== Bos taurus PDLIM4 (PDZ and LIM domain protein 4) ==

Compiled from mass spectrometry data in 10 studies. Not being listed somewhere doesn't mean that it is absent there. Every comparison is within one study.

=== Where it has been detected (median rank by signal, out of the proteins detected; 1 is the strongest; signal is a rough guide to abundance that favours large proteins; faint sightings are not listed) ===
soft palate epithelial cells (Bos taurus with Foot-and-mouth disease virus) [rank 550 of 2400 (1 study)]
endometrial epithelial cells [rank 520 of 1700 (1 study)]
myoblasts [rank 940 of 4800 (1 study)]
blastocyst [rank 700 of 2300 (1 study)]
granulosa cells [rank 1400 of 4100 (1 study)]
testis [rank 1800 of 4400 (1 study)]
arcuate nucleus [rank 2300 of 4300 (1 study)]
submandibular gland [rank 2100 of 3100 (1 study)]

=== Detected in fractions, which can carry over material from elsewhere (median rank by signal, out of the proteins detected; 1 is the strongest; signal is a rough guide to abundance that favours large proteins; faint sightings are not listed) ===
oviduct, decellularized extracellular matrix [rank 300 of 2500 (1 study)]
lens cortex, insoluble fraction [rank 370 of 1200 (1 study)]
ovarian medulla, decellularized extracellular matrix [rank 530 of 2200 (1 study)]
ovarian cortex, decellularized extracellular matrix [rank 500 of 1900 (1 study)]
endometrium, decellularized extracellular matrix [rank 540 of 1900 (1 study)]

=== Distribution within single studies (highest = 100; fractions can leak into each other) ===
oviduct decellularized extracellular matrix 100, ovarian cortex decellularized extracellular matrix 50, ovarian medulla decellularized extracellular matrix 45, endometrium decellularized extracellular matrix 44

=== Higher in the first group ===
primary bovine myoblast lines derived from skeletal muscle and expanded in culture | conventional differentiation medium vs undifferentiated myoblasts in myoblast medium | 1.7-fold (n=2)

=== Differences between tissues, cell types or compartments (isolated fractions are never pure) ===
Bos taurus decellularized extracellular matrix | endometrium vs oviduct | 2.2-fold lower (n=10)
insoluble fraction of lens cortex fiber cells from bovine lenses | outer cortex region 1 vs outer cortex region 2 | 6-fold lower (n=4)